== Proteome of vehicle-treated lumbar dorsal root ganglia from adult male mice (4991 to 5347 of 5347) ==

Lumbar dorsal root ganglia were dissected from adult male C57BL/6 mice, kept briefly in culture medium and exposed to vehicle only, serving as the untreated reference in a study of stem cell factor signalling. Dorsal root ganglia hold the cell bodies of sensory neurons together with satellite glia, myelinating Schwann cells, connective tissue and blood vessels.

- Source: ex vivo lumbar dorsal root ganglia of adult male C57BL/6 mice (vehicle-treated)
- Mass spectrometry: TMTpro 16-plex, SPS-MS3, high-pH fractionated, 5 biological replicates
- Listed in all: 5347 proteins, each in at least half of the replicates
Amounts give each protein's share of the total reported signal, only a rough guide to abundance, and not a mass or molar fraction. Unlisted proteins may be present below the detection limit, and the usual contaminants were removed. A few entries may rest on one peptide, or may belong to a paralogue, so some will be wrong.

4991. Smcr8, Guanine nucleotide exchange protein SMCR8 — 6.3 ppm
4992. Tm9sf1, Transmembrane 9 superfamily member 1 — 6.3 ppm
4993. Q8K207, Uncharacterized protein C1orf21 homolog — 6.3 ppm
4994. Hes1, Transcription factor HES-1 — 6.2 ppm
4995. Sspn, Sarcospan — 6.2 ppm
4996. Necab1, N-terminal EF-hand calcium-binding protein 1 — 6.2 ppm
4997. Otud7a, OTU domain-containing protein 7A — 6.2 ppm
4998. Cep120, Centrosomal protein of 120 kDa — 6.2 ppm
4999. Psmg3, Proteasome assembly chaperone 3 — 6.2 ppm
5000. Scamp4, Secretory carrier-associated membrane protein 4 — 6.2 ppm
5001. Rfc4, Replication factor C subunit 4 — 6.1 ppm
5002. Ophn1, Oligophrenin-1 — 6.1 ppm
5003. Bfar, Bifunctional apoptosis regulator — 6.1 ppm
5004. St3gal6, Type 2 lactosamine alpha-2,3-sialyltransferase — 6.1 ppm
5005. Slc38a2, Sodium-coupled neutral amino acid symporter 2 — 6.1 ppm
5006. Neu1, Sialidase-1 — 6.1 ppm
5007. Ppp1r1c, Protein phosphatase 1 regulatory subunit 1C — 6 ppm
5008. Tnik, Traf2 and NCK-interacting protein kinase — 6 ppm
5009. Micu2, Calcium uptake protein 2, mitochondrial — 6 ppm
5010. Gng4, Guanine nucleotide-binding protein G(I)/G(S)/G(O) subunit gamma-4 — 6 ppm
5011. Adgra2, Adhesion G protein-coupled receptor A2 — 6 ppm
5012. Clec10a, C-type lectin domain family 10 member A — 6 ppm
5013. Taf10, Transcription initiation factor TFIID subunit 10 — 6 ppm
5014. Ppp4r2, Serine/threonine-protein phosphatase 4 regulatory subunit 2 — 6 ppm
5015. Dnaaf5, Dynein axonemal assembly factor 5 — 6 ppm
5016. Tap2, Antigen peptide transporter 2 — 5.9 ppm
5017. Shank3, SH3 and multiple ankyrin repeat domains protein 3 — 5.9 ppm
5018. Gmfg, Glia maturation factor gamma — 5.9 ppm
5019. Slc8a3, Sodium/calcium exchanger 3 — 5.9 ppm
5020. Ube2f, NEDD8-conjugating enzyme UBE2F — 5.9 ppm
5021. Vldlr, Very low-density lipoprotein receptor — 5.9 ppm
5022. Tesc, Calcineurin B homologous protein 3 — 5.9 ppm
5023. Tor1aip2, Torsin-1A-interacting protein 2 — 5.8 ppm
5024. Slc30a3, Probable proton-coupled zinc antiporter SLC30A3 — 5.8 ppm
5025. Znf638, Zinc finger protein 638 — 5.8 ppm
5026. Calcb, Calcitonin gene-related peptide 2 — 5.8 ppm
5027. Chmp3, Charged multivesicular body protein 3 — 5.8 ppm
5028. H3-3a, Histone H3.3 — 5.8 ppm
5029. Tbck, TBC domain-containing protein kinase-like protein — 5.7 ppm
5030. Snx13, Sorting nexin-13 — 5.7 ppm
5031. Mill2, MHC class I-like protein MILL2 — 5.7 ppm
5032. Bcl2l1, Bcl-2-like protein 1 — 5.6 ppm
5033. IntS13, Integrator complex subunit 13 — 5.6 ppm
5034. Elp3, Elongator complex protein 3 — 5.6 ppm
5035. Cdk14, Cyclin-dependent kinase 14 — 5.6 ppm
5036. Chn2, Beta-chimaerin — 5.5 ppm
5037. Comp, Cartilage oligomeric matrix protein — 5.5 ppm
5038. Gjc2, Gap junction gamma-2 protein — 5.5 ppm
5039. Dgkq, Diacylglycerol kinase theta — 5.5 ppm
5040. Borcs8, BLOC-1-related complex subunit 8 — 5.5 ppm
5041. Tpgs1, Tubulin polyglutamylase complex subunit 1 — 5.5 ppm
5042. Fbn1, Fibrillin-1 — 5.5 ppm
5043. Naa20, N-alpha-acetyltransferase 20 — 5.5 ppm
5044. Mfap1b, Microfibrillar-associated protein 1B — 5.5 ppm
5045. Gpt, Alanine aminotransferase 1 — 5.5 ppm
5046. Mea1, Male-enhanced antigen 1 — 5.4 ppm
5047. Mast1, Microtubule-associated serine/threonine-protein kinase 1 — 5.4 ppm
5048. Rnf141, RING finger protein 141 — 5.4 ppm
5049. Msra, Mitochondrial peptide methionine sulfoxide reductase — 5.4 ppm
5050. Clns1a, Methylosome subunit pICln — 5.4 ppm
5051. Gstm7, Glutathione S-transferase Mu 7 — 5.3 ppm
5052. Glyat, Glycine N-acyltransferase — 5.3 ppm
5053. Prp4k, Serine/threonine-protein kinase PRP4 homolog — 5.3 ppm
5054. Tmem126a, Transmembrane protein 126A — 5.3 ppm
5055. Josd2, Josephin-2 — 5.3 ppm
5056. Fhod1, FH1/FH2 domain-containing protein 1 — 5.3 ppm
5057. Scara3, Scavenger receptor class A member 3 — 5.3 ppm
5058. Cuedc2, CUE domain-containing protein 2 — 5.3 ppm
5059. Zfyve27, Protrudin — 5.3 ppm
5060. Mob3b, MOB kinase activator 3B — 5.3 ppm
5061. Nfx1, Transcriptional repressor NF-X1 — 5.3 ppm
5062. Nrxn3, Neurexin-3 — 5.2 ppm
5063. Trim56, E3 ubiquitin-protein ligase TRIM56 — 5.2 ppm
5064. Kif1b, Kinesin-like protein KIF1B — 5.2 ppm
5065. Ppp1r10, Serine/threonine-protein phosphatase 1 regulatory subunit 10 — 5.2 ppm
5066. Gpnmb, Transmembrane glycoprotein NMB — 5.2 ppm
5067. Hopx, Homeodomain-only protein — 5.2 ppm
5068. Rbm27, RNA-binding protein 27 — 5.2 ppm
5069. Tulp3, Tubby-related protein 3 — 5.2 ppm
5070. Thoc2, THO complex subunit 2 — 5.2 ppm
5071. Mgat3, Beta-1,4-mannosyl-glycoprotein 4-beta-N-acetylglucosaminyltransferase — 5.1 ppm
5072. Kera, Keratocan — 5.1 ppm
5073. Cmtm4, CKLF-like MARVEL transmembrane domain-containing protein 4 — 5.1 ppm
5074. Mboat2, Membrane-bound glycerophospholipid O-acyltransferase 2 — 5.1 ppm
5075. Prex2, Phosphatidylinositol 3,4,5-trisphosphate-dependent Rac exchanger 2 protein — 5.1 ppm
5076. Rnf5, E3 ubiquitin-protein ligase RNF5 — 5.1 ppm
5077. Eloa, Elongin-A — 5.1 ppm
5078. Slc2a4, Solute carrier family 2, facilitated glucose transporter member 4 — 5.1 ppm
5079. Iws1, Protein IWS1 homolog — 5.1 ppm
5080. Hdac2, Histone deacetylase 2 — 5.1 ppm
5081. Q6PIU9, Uncharacterized protein FLJ45252 homolog — 5.1 ppm
5082. Gtf2b, Transcription initiation factor IIB — 5.1 ppm
5083. Aasdhppt, L-aminoadipate-semialdehyde dehydrogenase-phosphopantetheinyl transferase — 5 ppm
5084. Ssu72, RNA polymerase II subunit A C-terminal domain phosphatase SSU72 — 5 ppm
5085. Fam131b, Protein FAM131B — 5 ppm
5086. Cib1, Calcium and integrin-binding protein 1 — 5 ppm
5087. Chgb, Secretogranin-1 — 5 ppm
5088. Cwc15, Spliceosome-associated protein CWC15 homolog — 5 ppm
5089. Xpnpep2, Xaa-Pro aminopeptidase 2 — 5 ppm
5090. Ldhd, Probable D-lactate dehydrogenase, mitochondrial — 5 ppm
5091. Mbd2, Methyl-CpG-binding domain protein 2 — 5 ppm
5092. Tmco1, Calcium load-activated calcium channel — 4.9 ppm
5093. Cln3, Battenin — 4.9 ppm
5094. Sh3bp5l, SH3 domain-binding protein 5-like — 4.9 ppm
5095. Tk2, Thymidine kinase 2, mitochondrial — 4.8 ppm
5096. Gal, Galanin peptides — 4.8 ppm
5097. Ddt, D-dopachrome decarboxylase — 4.8 ppm
5098. Lancl3, LanC-like protein 3 — 4.8 ppm
5099. Rab3c, Ras-related protein Rab-3C — 4.8 ppm
5100. Bscl2, Seipin — 4.8 ppm
5101. Itpr2, Inositol 1,4,5-trisphosphate-gated calcium channel ITPR2 — 4.8 ppm
5102. Lrch4, Leucine-rich repeat and calponin homology domain-containing protein 4 — 4.8 ppm
5103. Iffo1, Non-homologous end joining factor IFFO1 — 4.7 ppm
5104. Snrpg, Small nuclear ribonucleoprotein G — 4.7 ppm
5105. Znf428, Zinc finger protein 428 — 4.7 ppm
5106. Ferry3, FERRY endosomal RAB5 effector complex subunit 3 — 4.7 ppm
5107. Pum2, Pumilio homolog 2 — 4.7 ppm
5108. Nipbl, Nipped-B-like protein — 4.7 ppm
5109. Q3UE31, Uncharacterized protein KIAA0930 homolog — 4.7 ppm
5110. Ca1, Carbonic anhydrase 1 — 4.7 ppm
5111. Smim12, Small integral membrane protein 12 — 4.7 ppm
5112. Pkd2, Polycystin-2 — 4.7 ppm
5113. Mettl14, N(6)-adenosine-methyltransferase non-catalytic subunit METTL14 — 4.6 ppm
5114. Rpap1, RNA polymerase II-associated protein 1 — 4.6 ppm
5115. Limd1, LIM domain-containing protein 1 — 4.6 ppm
5116. Impdh1, Inosine-5'-monophosphate dehydrogenase 1 — 4.6 ppm
5117. Large1, Xylosyl- and glucuronyltransferase LARGE1 — 4.6 ppm
5118. Ncor2, Nuclear receptor corepressor 2 — 4.6 ppm
5119. Pxmp2, Peroxisomal membrane protein 2 — 4.6 ppm
5120. Cyria, CYFIP-related Rac1 interactor A — 4.5 ppm
5121. Eif4enif1, Eukaryotic translation initiation factor 4E transporter — 4.5 ppm
5122. Stab1, Stabilin-1 — 4.5 ppm
5123. Ugt1a7, UDP-glucuronosyltransferase 1A7 — 4.5 ppm
5124. Exosc6, Exosome complex component MTR3 — 4.5 ppm
5125. Cavin4, Caveolae-associated protein 4 — 4.5 ppm
5126. Itgb2l, Integrin beta-2-like protein — 4.5 ppm
5127. Pik3r2, Phosphatidylinositol 3-kinase regulatory subunit beta — 4.5 ppm
5128. Wdr54, WD repeat-containing protein 54 — 4.5 ppm
5129. Cnot3, CCR4-NOT transcription complex subunit 3 — 4.5 ppm
5130. Rims2, Regulating synaptic membrane exocytosis protein 2 — 4.5 ppm
5131. Rpa2, Replication protein A 32 kDa subunit — 4.4 ppm
5132. Cstpp1, Centriolar satellite-associated tubulin polyglutamylase complex regulator 1 — 4.4 ppm
5133. Frrs1l, DOMON domain-containing protein FRRS1L — 4.4 ppm
5134. Tmem104, Transmembrane protein 104 — 4.4 ppm
5135. Mrpl34, Large ribosomal subunit protein bL34m — 4.4 ppm
5136. Pde1b, Dual specificity calcium/calmodulin-dependent 3',5'-cyclic nucleotide phosphodiesterase 1B — 4.4 ppm
5137. Sowahc, Ankyrin repeat domain-containing protein SOWAHC — 4.4 ppm
5138. Sfxn2, Sideroflexin-2 — 4.4 ppm
5139. Mlf2, Myeloid leukemia factor 2 — 4.4 ppm
5140. Rnf7, RING-box protein 2 — 4.4 ppm
5141. Poglut3, Protein O-glucosyltransferase 3 — 4.3 ppm
5142. Maged1, Melanoma-associated antigen D1 — 4.3 ppm
5143. Zc3hav1, Zinc finger CCCH-type antiviral protein 1 — 4.3 ppm
5144. Smtnl2, Smoothelin-like protein 2 — 4.3 ppm
5145. Mad1l1, Mitotic spindle assembly checkpoint protein MAD1 — 4.3 ppm
5146. Pigk, GPI-anchor transamidase — 4.3 ppm
5147. Scaf8, SR-related and CTD-associated factor 8 — 4.3 ppm
5148. Tubg1, Tubulin gamma-1 chain — 4.3 ppm
5149. Ccdc32, Coiled-coil domain-containing protein 32 — 4.2 ppm
5150. Opalin, Opalin — 4.2 ppm
5151. Igf2bp2, Insulin-like growth factor 2 mRNA-binding protein 2 — 4.2 ppm
5152. Efemp2, EGF-containing fibulin-like extracellular matrix protein 2 — 4.2 ppm
5153. Carmil3, Capping protein, Arp2/3 and myosin-I linker protein 3 — 4.2 ppm
5154. Secisbp2l, Selenocysteine insertion sequence-binding protein 2-like — 4.2 ppm
5155. Isy1, Pre-mRNA-splicing factor ISY1 homolog — 4.2 ppm
5156. Arl2bp, ADP-ribosylation factor-like protein 2-binding protein — 4.2 ppm
5157. Wrap53, Telomerase Cajal body protein 1 — 4.1 ppm
5158. Gfra3, GDNF family receptor alpha-3 — 4.1 ppm
5159. Moxd1, DBH-like monooxygenase protein 1 — 4.1 ppm
5160. Snrpd1, Small nuclear ribonucleoprotein Sm D1 — 4.1 ppm
5161. Nudt19, Acyl-coenzyme A diphosphatase NUDT19 — 4.1 ppm
5162. Paip1, Polyadenylate-binding protein-interacting protein 1 — 4.1 ppm
5163. Pstpip1, Proline-serine-threonine phosphatase-interacting protein 1 — 4.1 ppm
5164. Spats2l, SPATS2-like protein — 4.1 ppm
5165. Tapbpl, Tapasin-related protein — 4.1 ppm
5166. Ubl5, Ubiquitin-like protein 5 — 4.1 ppm
5167. Psph, Phosphoserine phosphatase — 4.1 ppm
5168. Rab30, Ras-related protein Rab-30 — 4.1 ppm
5169. Capn7, Calpain-7 — 4 ppm
5170. Srbd1, S1 RNA-binding domain-containing protein 1 — 4 ppm
5171. Tmem168, Transmembrane protein 168 — 4 ppm
5172. Orm1, Alpha-1-acid glycoprotein 1 — 4 ppm
5173. Wdr59, GATOR2 complex protein WDR59 — 4 ppm
5174. P2ry2, P2Y purinoceptor 2 — 4 ppm
5175. Cdc26, Anaphase-promoting complex subunit CDC26 — 4 ppm
5176. Tacc2, Transforming acidic coiled-coil-containing protein 2 — 4 ppm
5177. Sh3pxd2b, SH3 and PX domain-containing protein 2B — 4 ppm
5178. Ero1b, ERO1-like protein beta — 3.9 ppm
5179. Mepce, 7SK snRNA methylphosphate capping enzyme — 3.9 ppm
5180. Ttc17, Tetratricopeptide repeat protein 17 — 3.9 ppm
5181. Ppp4c, Serine/threonine-protein phosphatase 4 catalytic subunit — 3.9 ppm
5182. Lsm1, U6 snRNA-associated Sm-like protein LSm1 — 3.9 ppm
5183. Unc119b, Protein unc-119 homolog B — 3.9 ppm
5184. Adgrl3, Adhesion G protein-coupled receptor L3 — 3.9 ppm
5185. Tmem135, Transmembrane protein 135 — 3.9 ppm
5186. Cyp4b1, Cytochrome P450 4B1 — 3.9 ppm
5187. Spp1, Osteopontin — 3.8 ppm
5188. Camkk2, Calcium/calmodulin-dependent protein kinase kinase 2 — 3.8 ppm
5189. Psmb10, Proteasome subunit beta type-10 — 3.8 ppm
5190. Ndst4, Bifunctional heparan sulfate N-deacetylase/N-sulfotransferase 4 — 3.8 ppm
5191. Trafd1, TRAF-type zinc finger domain-containing protein 1 — 3.8 ppm
5192. Gtf2f1, General transcription factor IIF subunit 1 — 3.8 ppm
5193. Pla2g15, Lysosomal phospholipase A and acyltransferase — 3.8 ppm
5194. Thoc1, THO complex subunit 1 — 3.8 ppm
5195. Trip6, Thyroid receptor-interacting protein 6 — 3.7 ppm
5196. Ikbkg, NF-kappa-B essential modulator — 3.7 ppm
5197. Kctd21, BTB/POZ domain-containing protein KCTD21 — 3.7 ppm
5198. Gucy1b1, Guanylate cyclase soluble subunit beta-1 — 3.7 ppm
5199. Pdlim4, PDZ and LIM domain protein 4 — 3.7 ppm
5200. F8a1, 40-kDa huntingtin-associated protein — 3.7 ppm
5201. Mtss2, Protein MTSS 2 — 3.7 ppm
5202. Pym1, Partner of Y14 and mago — 3.7 ppm
5203. Ncan, Neurocan core protein — 3.6 ppm
5204. Nsd3, Histone-lysine N-methyltransferase NSD3 — 3.6 ppm
5205. Necab2, N-terminal EF-hand calcium-binding protein 2 — 3.6 ppm
5206. Rbm3, RNA-binding protein 3 — 3.6 ppm
5207. Jph3, Junctophilin-3 — 3.6 ppm
5208. Cfd, Complement factor D — 3.6 ppm
5209. Ecscr, Endothelial cell-specific chemotaxis regulator — 3.6 ppm
5210. Egln1, Egl nine homolog 1 — 3.6 ppm
5211. Bin3, Bridging integrator 3 — 3.5 ppm
5212. Pml, Protein PML — 3.5 ppm
5213. Uap1, UDP-N-acetylhexosamine pyrophosphorylase — 3.5 ppm
5214. Fbln2, Fibulin-2 — 3.5 ppm
5215. Ppp2r2d, Serine/threonine-protein phosphatase 2A 55 kDa regulatory subunit B delta isoform — 3.5 ppm
5216. Scrn2, Secernin-2 — 3.5 ppm
5217. Mid1ip1, Mid1-interacting protein 1 — 3.5 ppm
5218. Ormdl1, ORM1-like protein 1 — 3.4 ppm
5219. Chsy1, Chondroitin sulfate synthase 1 — 3.4 ppm
5220. Rasa4, Ras GTPase-activating protein 4 — 3.4 ppm
5221. Unc13d, Protein unc-13 homolog D — 3.4 ppm
5222. Siae, Sialate O-acetylesterase — 3.4 ppm
5223. Pkn2, Serine/threonine-protein kinase N2 — 3.4 ppm
5224. Pbrm1, Protein polybromo-1 — 3.4 ppm
5225. Tbc1d7, TBC1 domain family member 7 — 3.4 ppm
5226. Mbl2, Mannose-binding protein C — 3.4 ppm
5227. Eif2ak3, Eukaryotic translation initiation factor 2-alpha kinase 3 — 3.3 ppm
5228. Cnot4, CCR4-NOT transcription complex subunit 4 — 3.3 ppm
5229. Tfdp1, Transcription factor Dp-1 — 3.3 ppm
5230. Tuba3a, Tubulin alpha-3 chain — 3.3 ppm
5231. Ctdp1, RNA polymerase II subunit A C-terminal domain phosphatase — 3.3 ppm
5232. Arhgap23, Rho GTPase-activating protein 23 — 3.3 ppm
5233. Cpsf1, Cleavage and polyadenylation specificity factor subunit 1 — 3.3 ppm
5234. Ciao2a, Cytosolic iron-sulfur assembly component 2A — 3.3 ppm
5235. Dzip3, E3 ubiquitin-protein ligase DZIP3 — 3.3 ppm
5236. Ndufb6, NADH dehydrogenase [ubiquinone] 1 beta subcomplex subunit 6 — 3.2 ppm
5237. Asphd1, Aspartate beta-hydroxylase domain-containing protein 1 — 3.2 ppm
5238. Fmnl3, Formin-like protein 3 — 3.2 ppm
5239. Elane, Neutrophil elastase — 3.2 ppm
5240. Irf2bp2, Interferon regulatory factor 2-binding protein 2 — 3.2 ppm
5241. Ddx3y, ATP-dependent RNA helicase DDX3Y — 3.2 ppm
5242. Scai, Protein SCAI — 3.2 ppm
5243. Gmppa, Mannose-1-phosphate guanylyltransferase regulatory subunit alpha — 3.2 ppm
5244. Bcar1, Breast cancer anti-estrogen resistance protein 1 — 3.2 ppm
5245. Ppp1r11, E3 ubiquitin-protein ligase PPP1R11 — 3.1 ppm
5246. Mib1, E3 ubiquitin-protein ligase MIB1 — 3.1 ppm
5247. Hgsnat, Heparan-alpha-glucosaminide N-acetyltransferase — 3.1 ppm
5248. Nup160, Nuclear pore complex protein Nup160 — 3.1 ppm
5249. Parl, Presenilin-associated rhomboid-like protein, mitochondrial — 3.1 ppm
5250. Gfra1, GDNF family receptor alpha-1 — 3.1 ppm
5251. Gpr158, Metabotropic glycine receptor — 3.1 ppm
5252. Wdfy2, WD repeat and FYVE domain-containing protein 2 — 3.1 ppm
5253. Nup35, Nucleoporin NUP35 — 3.1 ppm
5254. Ifi35, Interferon-induced 35 kDa protein homolog — 3 ppm
5255. Yap1, Transcriptional coactivator YAP1 — 3 ppm
5256. Ppp4r4, Serine/threonine-protein phosphatase 4 regulatory subunit 4 — 3 ppm
5257. Rims1, Regulating synaptic membrane exocytosis protein 1 — 3 ppm
5258. Tmem184b, Transmembrane protein 184B — 3 ppm
5259. Ccdc85c, Coiled-coil domain-containing protein 85C — 3 ppm
5260. Snx24, Sorting nexin-24 — 3 ppm
5261. Cggbp1, CGG triplet repeat-binding protein 1 — 3 ppm
5262. Prmt9, Protein arginine N-methyltransferase 9 — 3 ppm
5263. Iap, IgE-binding protein — 3 ppm
5264. Hycc1, Hyccin — 3 ppm
5265. Zdhhc14, Palmitoyltransferase ZDHHC14 — 2.9 ppm
5266. Mien1, Migration and invasion enhancer 1 — 2.9 ppm
5267. Rpa1, Replication protein A 70 kDa DNA-binding subunit — 2.9 ppm
5268. Mcm7, DNA replication licensing factor MCM7 — 2.9 ppm
5269. Sema4d, Semaphorin-4D — 2.9 ppm
5270. Nprl3, GATOR1 complex protein NPRL3 — 2.9 ppm
5271. Camk1d, Calcium/calmodulin-dependent protein kinase type 1D — 2.9 ppm
5272. Il1rapl1, Interleukin-1 receptor accessory protein-like 1 — 2.9 ppm
5273. Txnl4b, Thioredoxin-like protein 4B — 2.9 ppm
5274. Ftsj3, pre-rRNA 2'-O-ribose RNA methyltransferase FTSJ3 — 2.9 ppm
5275. Mon1a, Vacuolar fusion protein MON1 homolog A — 2.9 ppm
5276. Stk11ip, Serine/threonine-protein kinase 11-interacting protein — 2.9 ppm
5277. Iqsec2, IQ motif and SEC7 domain-containing protein 2 — 2.8 ppm
5278. Mpp7, MAGUK p55 subfamily member 7 — 2.8 ppm
5279. Mrpl42, Large ribosomal subunit protein mL42 — 2.8 ppm
5280. Stx3, Syntaxin-3 — 2.8 ppm
5281. Pagr1a, PAXIP1-associated glutamate-rich protein 1A — 2.8 ppm
5282. Plscr2, Phospholipid scramblase 2 — 2.7 ppm
5283. Usp4, Ubiquitin carboxyl-terminal hydrolase 4 — 2.7 ppm
5284. Slc30a6, Zinc transporter 6 — 2.7 ppm
5285. Srcin1, SRC kinase signaling inhibitor 1 — 2.7 ppm
5286. Custos, Protein CUSTOS — 2.7 ppm
5287. Aldh1l2, Mitochondrial 10-formyltetrahydrofolate dehydrogenase — 2.7 ppm
5288. Phospho1, Phosphoethanolamine/phosphocholine phosphatase — 2.7 ppm
5289. Erbb2, Receptor tyrosine-protein kinase erbB-2 — 2.7 ppm
5290. Emcn, Endomucin — 2.6 ppm
5291. Hpcal4, Hippocalcin-like protein 4 — 2.6 ppm
5292. Syn3, Synapsin-3 — 2.6 ppm
5293. Ndn, Necdin — 2.6 ppm
5294. Gabbr2, Gamma-aminobutyric acid type B receptor subunit 2 — 2.6 ppm
5295. Tnrc6b, Trinucleotide repeat-containing gene 6B protein — 2.5 ppm
5296. Rnf11, RING finger protein 11 — 2.5 ppm
5297. Sugct, Succinyl-CoA:glutarate CoA-transferase — 2.5 ppm
5298. Smarcc1, SWI/SNF complex subunit SMARCC1 — 2.5 ppm
5299. Stambpl1, AMSH-like protease — 2.5 ppm
5300. Tmem87b, Transmembrane protein 87B — 2.5 ppm
5301. Nrf1, Nuclear respiratory factor 1 — 2.5 ppm
5302. Cdk9, Cyclin-dependent kinase 9 — 2.4 ppm
5303. Ube2e2, Ubiquitin-conjugating enzyme E2 E2 — 2.4 ppm
5304. Syde1, Rho GTPase-activating protein SYDE1 — 2.4 ppm
5305. Rbbp6, E3 ubiquitin-protein ligase RBBP6 — 2.4 ppm
5306. Oscp1, Protein OSCP1 — 2.4 ppm
5307. Kctd9, BTB/POZ domain-containing protein KCTD9 — 2.4 ppm
5308. Ag2, Uncharacterized protein C11orf96 homolog — 2.3 ppm
5309. Pdxp, Chronophin — 2.3 ppm
5310. Sgip1, SH3-containing GRB2-like protein 3-interacting protein 1 — 2.3 ppm
5311. Mios, GATOR2 complex protein MIOS — 2.3 ppm
5312. P10404, MLV-related proviral Env polyprotein — 2.3 ppm
5313. Best2, Bestrophin-2 — 2.3 ppm
5314. Lacc1, Purine nucleoside phosphorylase LACC1 — 2.3 ppm
5315. Msh2, DNA mismatch repair protein Msh2 — 2.3 ppm
5316. Spag7, Sperm-associated antigen 7 — 2.3 ppm
5317. Mrpl18, Large ribosomal subunit protein uL18m — 2.3 ppm
5318. Glipr2, Golgi-associated plant pathogenesis-related protein 1 — 2.3 ppm
5319. Rbm5, RNA-binding protein 5 — 2.2 ppm
5320. Trappc10, Trafficking protein particle complex subunit 10 — 2.2 ppm
5321. Kif3c, Kinesin-like protein KIF3C — 2.2 ppm
5322. Ankrd52, Serine/threonine-protein phosphatase 6 regulatory ankyrin repeat subunit C — 2.2 ppm
5323. Cdc73, Parafibromin — 2.2 ppm
5324. Arhgap10, Rho GTPase-activating protein 10 — 2.2 ppm
5325. Gsdme, Gasdermin-E — 2.2 ppm
5326. Sash1, SAM and SH3 domain-containing protein 1 — 2.2 ppm
5327. Heatr5b, HEAT repeat-containing protein 5B — 2.1 ppm
5328. Pcbd1, Pterin-4-alpha-carbinolamine dehydratase — 2.1 ppm
5329. Dsp, Desmoplakin — 2.1 ppm
5330. Vps37b, Vacuolar protein sorting-associated protein 37B — 2.1 ppm
5331. Pard3, Partitioning defective 3 homolog — 2.1 ppm
5332. Gas2l3, GAS2-like protein 3 — 2.1 ppm
5333. Pnck, Calcium/calmodulin-dependent protein kinase type 1B — 2.1 ppm
5334. Aplp1, Amyloid beta precursor like protein 1 — 2.1 ppm
5335. Slfn5, Schlafen family member 5 — 2.1 ppm
5336. Rgcc, Regulator of cell cycle RGCC — 2.1 ppm
5337. Mrps16, Small ribosomal subunit protein bS16m — 2.1 ppm
5338. Sanbr, SANT and BTB domain regulator of class switch recombination — 2.1 ppm
5339. Rasip1, Ras-interacting protein 1 — 2.1 ppm
5340. Grm1, Metabotropic glutamate receptor 1 — 2.1 ppm
5341. Igfals, Insulin-like growth factor-binding protein complex acid labile subunit — 2.1 ppm
5342. Wdr19, WD repeat-containing protein 19 — 2 ppm
5343. Slc39a10, Zinc transporter ZIP10 — 2 ppm
5344. Cacnb4, Voltage-dependent L-type calcium channel subunit beta-4 — 1.9 ppm
5345. Atrn, Attractin — 1.9 ppm
5346. Slc39a12, Zinc transporter ZIP12 — 1.9 ppm
5347. Bsn, Protein bassoon — 1.4 ppm